## 3-dehydroquinate dehydratase (aroQ), Helicobacter pylori [Q9ZM37]

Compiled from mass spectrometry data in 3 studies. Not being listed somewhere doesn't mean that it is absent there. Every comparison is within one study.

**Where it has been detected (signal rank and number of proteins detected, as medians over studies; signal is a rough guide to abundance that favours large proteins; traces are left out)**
  cultured cells | #37 of 1100 (3 studies, 23 to 260)

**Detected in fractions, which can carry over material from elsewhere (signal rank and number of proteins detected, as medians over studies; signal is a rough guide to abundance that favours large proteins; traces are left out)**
  cultured cells, shaving supernatant | #110 of 800 (1 study)

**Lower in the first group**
  trypsin shaving vs no trypsin, 10 min, unfixed cells [shaving supernatant of live Helicobacter pylori strain J99 cells]: 1.6× (n=4)